**Protein YIPF5 (YIPF5), Bos taurus [Q5E9E8]**

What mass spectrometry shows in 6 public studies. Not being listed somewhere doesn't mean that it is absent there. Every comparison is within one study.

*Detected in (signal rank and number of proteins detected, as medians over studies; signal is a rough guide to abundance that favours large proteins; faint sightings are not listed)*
myoblasts; #1500 of 4800 (1 study)
granulosa cells; #1600 of 4100 (1 study)
cumulus cells; #1200 of 2100 (1 study)
anterior pituitary; #2400 of 3800 (1 study)
testis; #2600 of 4400 (1 study)
kidney; #3400 of 5200 (1 study)